**Bordetella pertussis GTP pyrophosphokinase (relA)**

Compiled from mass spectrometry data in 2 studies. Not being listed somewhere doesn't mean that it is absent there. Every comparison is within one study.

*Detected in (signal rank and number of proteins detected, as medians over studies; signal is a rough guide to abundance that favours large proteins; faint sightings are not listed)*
  cultured cells [no. 1500 of 2300 (1 study)]

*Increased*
  Bordetella pertussis Tohama I cultured in Steiner-Scholte medium | iron-depleted vs iron-replete medium, hfq mutant | 1.9-fold (n=4)

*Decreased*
  Bordetella pertussis Tohama I cultured in Steiner-Scholte medium | hfq deletion vs wild type, both in iron-replete medium | 5.7-fold (n=4)
  Bordetella pertussis Tohama I cultured in Steiner-Scholte medium | iron-depleted vs iron-replete medium, wild type | 2.5-fold (n=4)